# Os05g0455700 (uracil phosphoribosyltransferase) in Oryza sativa

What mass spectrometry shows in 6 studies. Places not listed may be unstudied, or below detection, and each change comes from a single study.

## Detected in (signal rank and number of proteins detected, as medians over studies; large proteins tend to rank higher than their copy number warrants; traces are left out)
* leaf — #1300 of 6800 (4 studies, 540 to 3000)
* seedling — #1900 of 4200 (1 study)
* shoot — #2600 of 4300 (1 study)
* seed — #3200 of 6000 (1 study)
* shoot (Oryza sativa with Rhizoctonia solani) — #2800 of 4300 (1 study)

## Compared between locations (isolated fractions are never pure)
* seed vs leaf — Oryza sativa — 2.3x lower (n=3)